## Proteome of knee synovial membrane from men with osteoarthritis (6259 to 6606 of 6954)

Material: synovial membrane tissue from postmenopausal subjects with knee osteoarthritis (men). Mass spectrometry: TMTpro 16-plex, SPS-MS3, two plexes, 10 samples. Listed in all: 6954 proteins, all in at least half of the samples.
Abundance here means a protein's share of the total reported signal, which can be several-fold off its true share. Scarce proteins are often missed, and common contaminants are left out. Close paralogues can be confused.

rank	gene_name	description	abundance (ppm)
6259	ABHD4	(Lyso)-N-acylphosphatidylethanolamine lipase	4.5
6260	IFT20	Intraflagellar transport protein 20 homolog	4.5
6261	MAPK7	Mitogen-activated protein kinase 7	4.5
6262	EHMT2	Histone-lysine N-methyltransferase EHMT2	4.5
6263	MSRB3	Methionine-R-sulfoxide reductase B3	4.4
6264	OLFML2B	Olfactomedin-like protein 2B	4.4
6265	TANK	TRAF family member-associated NF-kappa-B activator	4.4
6266	RAP2C	Ras-related protein Rap-2c	4.4
6267	ZNF592	Zinc finger protein 592	4.4
6268	DAXX	Death domain-associated protein 6	4.4
6269	SESN1	Sestrin-1	4.4
6270	POLA2	DNA polymerase alpha subunit B	4.4
6271	STX10	Syntaxin-10	4.4
6272	LUC7L	Putative RNA-binding protein Luc7-like 1	4.4
6273	ZNF687	Zinc finger protein 687	4.4
6274	INA	Alpha-internexin	4.4
6275	IKZF1	DNA-binding protein Ikaros	4.4
6276	CEP152	Centrosomal protein of 152 kDa	4.4
6277	SF3B4	Splicing factor 3B subunit 4	4.4
6278	ECHDC2	Enoyl-CoA hydratase domain-containing protein 2, mitochondrial	4.4
6279	RBM4	RNA-binding protein 4	4.3
6280	DBH	Dopamine beta-hydroxylase	4.3
6281	AGPAT2	1-acyl-sn-glycerol-3-phosphate acyltransferase beta	4.3
6282	IQSEC2	IQ motif and SEC7 domain-containing protein 2	4.3
6283	THTPA	Thiamine-triphosphatase	4.3
6284	LRRC32	Transforming growth factor beta activator LRRC32	4.3
6285	MAP2K5	Dual specificity mitogen-activated protein kinase kinase 5	4.3
6286	RSPRY1	RING finger and SPRY domain-containing protein 1	4.3
6287	IGFBP2	Insulin-like growth factor-binding protein 2	4.3
6288	SGK3	Serine/threonine-protein kinase Sgk3	4.3
6289	LAIR1	Leukocyte-associated immunoglobulin-like receptor 1	4.3
6290	INPP5B	Type II inositol 1,4,5-trisphosphate 5-phosphatase	4.3
6291	LOXL2	Lysyl oxidase homolog 2	4.3
6292	COX20	Cytochrome c oxidase assembly protein COX20, mitochondrial	4.3
6293	SEPTIN1	Septin-1	4.3
6294	IGHV1OR15-1	Immunoglobulin heavy variable 1/OR15-1 (non-functional)	4.3
6295	HSPB2	Heat shock protein beta-2	4.3
6296	CABLES1	CDK5 and ABL1 enzyme substrate 1	4.3
6297	PTPMT1	Phosphatidylglycerophosphatase and protein-tyrosine phosphatase 1	4.3
6298	FZD1	Frizzled-1	4.3
6299	SCG2	Secretogranin-2	4.2
6300	NDST1	Bifunctional heparan sulfate N-deacetylase/N-sulfotransferase 1	4.2
6301	RYBP	RING1 and YY1-binding protein	4.2
6302	ZNF461	Zinc finger protein 461	4.2
6303	SPPL2A	Signal peptide peptidase-like 2A	4.2
6304	SMARCD1	SWI/SNF-related matrix-associated actin-dependent regulator of chromatin subfamily D member 1	4.2
6305	POLR1G	DNA-directed RNA polymerase I subunit RPA34	4.2
6306	CLIC3	Chloride intracellular channel protein 3	4.2
6307	DHX35	Probable ATP-dependent RNA helicase DHX35	4.2
6308	CIBAR1	CBY1-interacting BAR domain-containing protein 1	4.2
6309	MTMR12	Myotubularin-related protein 12	4.2
6310	NFKBIE	NF-kappa-B inhibitor epsilon	4.2
6311	MEN1	Menin	4.1
6312	SGF29	SAGA-associated factor 29	4.1
6313	GORAB	RAB6-interacting golgin	4.1
6314	NLRC4	NLR family CARD domain-containing protein 4	4.1
6315	TSPAN4	Tetraspanin-4	4.1
6316	NOL12	Nucleolar protein 12	4.1
6317	B3GAT3	Galactosylgalactosylxylosylprotein 3-beta-glucuronosyltransferase 3	4.1
6318	SLC35A3	UDP-N-acetylglucosamine transporter	4.1
6319	WDR6	tRNA (34-2'-O)-methyltransferase regulator WDR6	4.1
6320	KDM3A	Lysine-specific demethylase 3A	4.1
6321	TMEM208	Transmembrane protein 208	4.1
6322	COX18	Cytochrome c oxidase assembly protein COX18, mitochondrial	4.1
6323	CENPE	Centromere-associated protein E	4.1
6324	NTNG1	Netrin-G1	4.1
6325	SLC15A3	Solute carrier family 15 member 3	4.1
6326	ZFAND3	AN1-type zinc finger protein 3	4.1
6327	SLC5A6	Sodium-dependent multivitamin transporter	4.1
6328	PLIN2	Perilipin-2	4
6329	EP400	E1A-binding protein p400	4
6330	KDM5A	Lysine-specific demethylase 5A	4
6331	PIGB	GPI alpha-1,2-mannosyltransferase 3	4
6332	TRIM65	E3 ubiquitin-protein ligase TRIM65	4
6333	C2orf49	Ashwin	4
6334	CHDH	Choline dehydrogenase, mitochondrial	4
6335	CCDC92	Coiled-coil domain-containing protein 92	4
6336	STAT5B	Signal transducer and activator of transcription 5B	4
6337	ANGPTL3	Angiopoietin-related protein 3	4
6338	RAMAC	RNA guanine-N7 methyltransferase activating subunit	3.9
6339	HAS2	Hyaluronan synthase 2	3.9
6340	EDEM2	ER degradation-enhancing alpha-mannosidase-like protein 2	3.9
6341	TRA2A	Transformer-2 protein homolog alpha	3.9
6342	GUF1	Translation factor GUF1, mitochondrial	3.9
6343	UNKL	Putative E3 ubiquitin-protein ligase UNKL	3.9
6344	GMEB1	Glucocorticoid modulatory element-binding protein 1	3.9
6345	CCNT1	Cyclin-T1	3.9
6346	SMPD1	Sphingomyelin phosphodiesterase	3.9
6347	MVB12A	Multivesicular body subunit 12A	3.9
6348	IMP3	U3 small nucleolar ribonucleoprotein protein IMP3	3.9
6349	NR2F2	COUP transcription factor 2	3.9
6350	GTF3C5	General transcription factor 3C polypeptide 5	3.9
6351	SAMD4A	Protein Smaug homolog 1	3.9
6352	DENND5A	DENN domain-containing protein 5A	3.9
6353	ADGRL2	Adhesion G protein-coupled receptor L2	3.9
6354	EBAG9	Receptor-binding cancer antigen expressed on SiSo cells	3.9
6355	CPEB2	Cytoplasmic polyadenylation element-binding protein 2	3.9
6356	CRACR2A	EF-hand calcium-binding domain-containing protein 4B	3.8
6357	NDC80	Kinetochore protein NDC80 homolog	3.8
6358	UIMC1	BRCA1-A complex subunit RAP80	3.8
6359	SLC38A7	Sodium-coupled neutral amino acid transporter 7	3.8
6360	TRIM41	E3 ubiquitin-protein ligase TRIM41	3.8
6361	FZD7	Frizzled-7	3.8
6362	FOXP4	Forkhead box protein P4	3.8
6363	LTV1	Protein LTV1 homolog	3.8
6364	ERAL1	GTPase Era, mitochondrial	3.8
6365	TAPT1	Transmembrane anterior posterior transformation protein 1 homolog	3.8
6366	NOP53	Ribosome biogenesis protein NOP53	3.8
6367	SNX19	Sorting nexin-19	3.8
6368	GGACT	Gamma-glutamylaminecyclotransferase	3.8
6369	UST	Uronyl 2-sulfotransferase	3.8
6370	ERCC1	DNA excision repair protein ERCC-1	3.8
6371	SLC30A7	Zinc transporter 7	3.8
6372	TFDP1	Transcription factor Dp-1	3.7
6373	ACBD6	Acyl-CoA-binding domain-containing protein 6	3.7
6374	HPS1	BLOC-3 complex member HPS1	3.7
6375	PAIP2	Polyadenylate-binding protein-interacting protein 2	3.7
6376	MAST4	Microtubule-associated serine/threonine-protein kinase 4	3.7
6377	STARD7	StAR-related lipid transfer protein 7, mitochondrial	3.7
6378	TMEM41B	Transmembrane protein 41B	3.7
6379	IGHMBP2	DNA-binding protein SMUBP-2	3.7
6380	RIT1	GTP-binding protein Rit1	3.7
6381	C11orf98	Uncharacterized protein C11orf98	3.7
6382	MRTFA	Myocardin-related transcription factor A	3.7
6383	ABL1	Tyrosine-protein kinase ABL1	3.7
6384	COX7A1	Cytochrome c oxidase subunit 7A1, mitochondrial	3.7
6385	JUNB	Transcription factor JunB	3.7
6386	OAF	Out at first protein homolog	3.7
6387	SIPA1L3	Signal-induced proliferation-associated 1-like protein 3	3.7
6388	RPAP1	RNA polymerase II-associated protein 1	3.7
6389	PHACTR4	Phosphatase and actin regulator 4	3.7
6390	CMC1	COX assembly mitochondrial protein homolog	3.7
6391	ZNF830	Zinc finger protein 830	3.7
6392	FNBP4	Formin-binding protein 4	3.7
6393	MBOAT2	Membrane-bound glycerophospholipid O-acyltransferase 2	3.7
6394	NUDT4B	Diphosphoinositol polyphosphate phosphohydrolase NUDT4B	3.7
6395	MMP19	Matrix metalloproteinase-19	3.6
6396	PNMA1	Paraneoplastic antigen Ma1	3.6
6397	KAT5	Histone acetyltransferase KAT5	3.6
6398	GOLPH3L	Golgi phosphoprotein 3-like	3.6
6399	Mgu	Uroporphyrinogen-III synthase	3.6
6400	FTSJ1	tRNA (cytidine(32)/guanosine(34)-2'-O)-methyltransferase	3.6
6401	SLC25A32	Solute carrier family 25 member 32	3.6
6402	WDR20	WD repeat-containing protein 20	3.6
6403	PPP1R14B	Protein phosphatase 1 regulatory subunit 14B	3.6
6404	MINDY2	Ubiquitin carboxyl-terminal hydrolase MINDY-2	3.6
6405	UNC119B	Protein unc-119 homolog B	3.6
6406	HECA	Headcase protein homolog	3.6
6407	MGAT2	Alpha-1,6-mannosyl-glycoprotein 2-beta-N-acetylglucosaminyltransferase	3.6
6408	PICK1	PRKCA-binding protein	3.6
6409	TMEM67	Meckelin	3.6
6410	SCAI	Protein SCAI	3.6
6411	GSTA4	Glutathione S-transferase A4	3.6
6412	SLC5A3	Sodium/myo-inositol cotransporter	3.6
6413	MRPS11	Small ribosomal subunit protein uS11m	3.6
6414	DEF6	Differentially expressed in FDCP 6 homolog	3.6
6415	ARK2N	Protein ARK2N	3.6
6416	TOP2A	DNA topoisomerase 2-alpha	3.6
6417	IDS	Iduronate 2-sulfatase	3.5
6418	NHEJ1	Non-homologous end-joining factor 1	3.5
6419	DDX52	Probable ATP-dependent RNA helicase DDX52	3.5
6420	CRIM1	Cysteine-rich motor neuron 1 protein	3.5
6421	EMC6	ER membrane protein complex subunit 6	3.5
6422	NT5C3B	7-methylguanosine phosphate-specific 5'-nucleotidase	3.5
6423	EEPD1	Endonuclease/exonuclease/phosphatase family domain-containing protein 1	3.5
6424	ZSCAN18	Zinc finger and SCAN domain-containing protein 18	3.5
6425	CDH1	Cadherin-1	3.5
6426	TRAPPC1	Trafficking protein particle complex subunit 1	3.5
6427	DPY19L4	Probable C-mannosyltransferase DPY19L4	3.5
6428	CCN1	CCN family member 1	3.5
6429	GIMAP2	GTPase IMAP family member 2	3.5
6430	POLR2G	DNA-directed RNA polymerase II subunit RPB7	3.5
6431	TFPI	Tissue factor pathway inhibitor	3.5
6432	CCDC61	Centrosomal protein CCDC61	3.5
6433	F8	Coagulation factor VIII	3.5
6434	UBAP2	Ubiquitin-associated protein 2	3.5
6435	ROR2	Tyrosine-protein kinase transmembrane receptor ROR2	3.5
6436	PID1	PTB-containing, cubilin and LRP1-interacting protein	3.5
6437	CEP68	Centrosomal protein of 68 kDa	3.5
6438	LSAMP	Limbic system-associated membrane protein	3.5
6439	KLHL11	Kelch-like protein 11	3.4
6440	TRAPPC6A	Trafficking protein particle complex subunit 6A	3.4
6441	VMA22	Vacuolar ATPase assembly protein VMA22	3.4
6442	JPT1	Jupiter microtubule associated homolog 1	3.4
6443	MTSS2	Protein MTSS 2	3.4
6444	ING3	Inhibitor of growth protein 3	3.4
6445	POMGNT1	Protein O-linked-mannose beta-1,2-N-acetylglucosaminyltransferase 1	3.4
6446	TMEM59	Transmembrane protein 59	3.4
6447	MANEA	Glycoprotein endo-alpha-1,2-mannosidase	3.4
6448	CHI3L2	Chitinase-3-like protein 2	3.4
6449	GLMP	Glycosylated lysosomal membrane protein	3.4
6450	WDHD1	WD repeat and HMG-box DNA-binding protein 1	3.4
6451	COQ8B	Atypical kinase COQ8B, mitochondrial	3.4
6452	GAN	Gigaxonin	3.4
6453	CENPH	Centromere protein H	3.4
6454	ELOA	Elongin-A	3.4
6455	UGCG	Ceramide glucosyltransferase	3.4
6456	NT5DC2	5'-nucleotidase domain-containing protein 2	3.4
6457	NDFIP1	NEDD4 family-interacting protein 1	3.4
6458	LRP10	Low-density lipoprotein receptor-related protein 10	3.4
6459	AVEN	Cell death regulator Aven	3.4
6460	SPRYD7	SPRY domain-containing protein 7	3.4
6461	RPL36AL	Ribosomal protein eL42-like	3.4
6462	TBC1D9	TBC1 domain family member 9	3.4
6463	EIF5A2	Eukaryotic translation initiation factor 5A-2	3.4
6464	FIBP	Acidic fibroblast growth factor intracellular-binding protein	3.3
6465	USP13	Ubiquitin carboxyl-terminal hydrolase 13	3.3
6466	KDM5B	Lysine-specific demethylase 5B	3.3
6467	MARF1	Meiosis regulator and mRNA stability factor 1	3.3
6468	PTBP3	Polypyrimidine tract-binding protein 3	3.3
6469	MRPS17	Small ribosomal subunit protein uS17m	3.3
6470	PPP3CC	Serine/threonine-protein phosphatase 2B catalytic subunit gamma isoform	3.3
6471	RBMXL1	RNA binding motif protein, X-linked-like-1	3.3
6472	ATP6V1F	V-type proton ATPase subunit F	3.3
6473	MED1	Mediator of RNA polymerase II transcription subunit 1	3.3
6474	AGTPBP1	Cytosolic carboxypeptidase 1	3.3
6475	FDFT1	Squalene synthase	3.3
6476	NAB2	NGFI-A-binding protein 2	3.3
6477	ASXL2	Putative Polycomb group protein ASXL2	3.3
6478	TLR5	Toll-like receptor 5	3.3
6479	PTX3	Pentraxin-related protein PTX3	3.2
6480	MAP7	Ensconsin	3.2
6481	ZFP36L1	mRNA decay activator protein ZFP36L1	3.2
6482	DDX31	ATP-dependent DNA helicase DDX31	3.2
6483	ALG13	UDP-N-acetylglucosamine transferase subunit ALG13	3.2
6484	MAU2	MAU2 chromatid cohesion factor homolog	3.2
6485	FBXL8	F-box/LRR-repeat protein 8	3.2
6486	PNO1	RNA-binding protein PNO1	3.2
6487	HAUS5	HAUS augmin-like complex subunit 5	3.2
6488	PTCD2	Pentatricopeptide repeat-containing protein 2, mitochondrial	3.2
6489	TMEM201	Transmembrane protein 201	3.2
6490	MMP9	Matrix metalloproteinase-9	3.2
6491	TMEM181	Transmembrane protein 181	3.2
6492	AP5B1	AP-5 complex subunit beta-1	3.2
6493	NPHP3	Nephrocystin-3	3.2
6494	HECTD4	Probable E3 ubiquitin-protein ligase HECTD4	3.2
6495	GNA14	Guanine nucleotide-binding protein subunit alpha-14	3.1
6496	CFAP36	Cilia- and flagella-associated protein 36	3.1
6497	BICD1	Protein bicaudal D homolog 1	3.1
6498	TOR3A	Torsin-3A	3.1
6499	PRXL2C	Peroxiredoxin-like 2C	3.1
6500	MED17	Mediator of RNA polymerase II transcription subunit 17	3.1
6501	MEMO1	Protein MEMO1	3.1
6502	TULP3	Tubby-related protein 3	3.1
6503	BCL3	B-cell lymphoma 3 protein	3.1
6504	WWTR1	WW domain-containing transcription regulator protein 1	3.1
6505	LIN7A	Protein lin-7 homolog A	3.1
6506	ZNHIT2	Zinc finger HIT domain-containing protein 2	3.1
6507	FGD1	FYVE, RhoGEF and PH domain-containing protein 1	3.1
6508	CUL9	Cullin-9	3.1
6509	BNIP3L	BCL2/adenovirus E1B 19 kDa protein-interacting protein 3-like	3.1
6510	HEATR6	HEAT repeat-containing protein 6	3
6511	ANKRD54	Ankyrin repeat domain-containing protein 54	3
6512	STK39	STE20/SPS1-related proline-alanine-rich protein kinase	3
6513	ADAMTSL1	ADAMTS-like protein 1	3
6514	SH2D4A	SH2 domain-containing protein 4A	3
6515	FBXW8	F-box/WD repeat-containing protein 8	3
6516	LDLR	Low-density lipoprotein receptor	3
6517	TNIP2	TNFAIP3-interacting protein 2	3
6518	ITPRIPL2	Inositol 1,4,5-trisphosphate receptor-interacting protein-like 2	3
6519	ARHGAP28	Rho GTPase-activating protein 28	3
6520	NBEA	Neurobeachin	3
6521	MMP1	Interstitial collagenase	3
6522	IL18	Interleukin-18	3
6523	PPP1R13L	RelA-associated inhibitor	3
6524	DLG3	Disks large homolog 3	3
6525	SCARF1	Scavenger receptor class F member 1	3
6526	GEMIN8	Gem-associated protein 8	3
6527	C19orf25	UPF0449 protein C19orf25	3
6528	PGK2	Phosphoglycerate kinase 2	3
6529	ATG101	Autophagy-related protein 101	3
6530	MED12	Mediator of RNA polymerase II transcription subunit 12	3
6531	FCN1	Ficolin-1	3
6532	USP32	Ubiquitin carboxyl-terminal hydrolase 32	3
6533	KAT2B	Histone acetyltransferase KAT2B	2.9
6534	METTL17	Ribosome assembly protein METTL17, mitochondrial	2.9
6535	FAM234A	Protein FAM234A	2.9
6536	HGSNAT	Heparan-alpha-glucosaminide N-acetyltransferase	2.9
6537	SCYL3	Protein-associating with the carboxyl-terminal domain of ezrin	2.9
6538	FBXO30	F-box only protein 30	2.9
6539	FCGBP	IgGFc-binding protein	2.9
6540	MTHFD2L	Bifunctional methylenetetrahydrofolate dehydrogenase/cyclohydrolase 2, mitochondrial	2.9
6541	SLC25A25	Mitochondrial adenyl nucleotide antiporter SLC25A25	2.9
6542	SMOC2	SPARC-related modular calcium-binding protein 2	2.9
6543	TARS3	Threonine--tRNA ligase 2, cytoplasmic	2.9
6544	DYNC2I2	Cytoplasmic dynein 2 intermediate chain 2	2.9
6545	FEZ2	Fasciculation and elongation protein zeta-2	2.9
6546	NEK8	Serine/threonine-protein kinase Nek8	2.9
6547	USP34	Ubiquitin carboxyl-terminal hydrolase 34	2.9
6548	PRKAG2	5'-AMP-activated protein kinase subunit gamma-2	2.9
6549	ACAD11	Acyl-CoA dehydrogenase family member 11	2.9
6550	KDM6A	Lysine-specific demethylase 6A	2.9
6551	CCDC134	Coiled-coil domain-containing protein 134	2.8
6552	MOCS3	Adenylyltransferase and sulfurtransferase MOCS3	2.8
6553	SELENOO	Protein adenylyltransferase SelO, mitochondrial	2.8
6554	SPP2	Secreted phosphoprotein 24	2.8
6555	TMEM26	Transmembrane protein 26	2.8
6556	MMTAG2	Multiple myeloma tumor-associated protein 2	2.8
6557	KRT8	Keratin, type II cytoskeletal 8	2.8
6558	KIF5A	Kinesin heavy chain isoform 5A	2.8
6559	SLC67A1	Solute carrier family 67 member A1	2.8
6560	SLC25A26	Mitochondrial S-adenosylmethionine carrier protein	2.8
6561	GGT1	Glutathione hydrolase 1 proenzyme	2.8
6562	DNLZ	DNL-type zinc finger protein	2.8
6563	NDUFA11	NADH dehydrogenase [ubiquinone] 1 alpha subcomplex subunit 11	2.7
6564	CDK5RAP2	CDK5 regulatory subunit-associated protein 2	2.7
6565	GALNT11	Polypeptide N-acetylgalactosaminyltransferase 11	2.7
6566	SPPL2B	Signal peptide peptidase-like 2B	2.7
6567	SUFU	Suppressor of fused homolog	2.7
6568	BRAF	Serine/threonine-protein kinase B-raf	2.7
6569	UHRF1	E3 ubiquitin-protein ligase UHRF1	2.7
6570	ARHGAP20	Rho GTPase-activating protein 20	2.7
6571	DPH1	2-(3-amino-3-carboxypropyl)histidine synthase subunit 1	2.7
6572	DGKQ	Diacylglycerol kinase theta	2.7
6573	IBTK	Inhibitor of Bruton tyrosine kinase	2.7
6574	BRWD1	Bromodomain and WD repeat-containing protein 1	2.7
6575	SEMA3B	Semaphorin-3B	2.7
6576	SHARPIN	Sharpin	2.7
6577	NUDT18	8-oxo-dGDP phosphatase NUDT18	2.7
6578	RFX5	DNA-binding protein RFX5	2.7
6579	SRPK1	SRSF protein kinase 1	2.7
6580	RRM2	Ribonucleoside-diphosphate reductase subunit M2	2.7
6581	MRFAP1	MORF4 family-associated protein 1	2.7
6582	SLC7A5	Large neutral amino acids transporter small subunit 1	2.7
6583	SIRT3	NAD-dependent protein deacetylase sirtuin-3, mitochondrial	2.7
6584	PDCL	Phosducin-like protein	2.7
6585	SLC7A7	Y+L amino acid transporter 1	2.7
6586	DCAF10	DDB1- and CUL4-associated factor 10	2.6
6587	EFS	Embryonal Fyn-associated substrate	2.6
6588	POLR3D	DNA-directed RNA polymerase III subunit RPC4	2.6
6589	PREX2	Phosphatidylinositol 3,4,5-trisphosphate-dependent Rac exchanger 2 protein	2.6
6590	DDX49	Probable ATP-dependent RNA helicase DDX49	2.6
6591	SNIP1	Smad nuclear-interacting protein 1	2.6
6592	WWP1	NEDD4-like E3 ubiquitin-protein ligase WWP1	2.6
6593	PTPRK	Receptor-type tyrosine-protein phosphatase kappa	2.6
6594	TECPR2	Tectonin beta-propeller repeat-containing protein 2	2.6
6595	PLS1	Plastin-1	2.6
6596	AK6	Adenylate kinase isoenzyme 6	2.6
6597	EBF3	Transcription factor COE3	2.6
6598	TRIM5	Tripartite motif-containing protein 5	2.5
6599	SMG9	Nonsense-mediated mRNA decay factor SMG9	2.5
6600	ITGA10	Integrin alpha-10	2.5
6601	GALNT4	Polypeptide N-acetylgalactosaminyltransferase 4	2.5
6602	ETNK1	Ethanolamine kinase 1	2.5
6603	TIMELESS	Protein timeless homolog	2.5
6604	QRSL1	Glutamyl-tRNA(Gln) amidotransferase subunit A, mitochondrial	2.5
6605	PHLPP1	PH domain leucine-rich repeat-containing protein phosphatase 1	2.5
6606	PEAR1	Platelet endothelial aggregation receptor 1	2.5